**Os02g0743500 (non-specific serine/threonine protein kinase), Oryza sativa**

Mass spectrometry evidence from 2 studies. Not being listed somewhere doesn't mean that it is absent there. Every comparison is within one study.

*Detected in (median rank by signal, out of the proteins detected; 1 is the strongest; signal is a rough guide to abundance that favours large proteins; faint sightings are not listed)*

* shoot (Oryza sativa with Rhizoctonia solani) | #2600 of 4300 (1 study)
* shoot | #2700 of 4300 (1 study)
* leaf | #4300 of 6200 (1 study)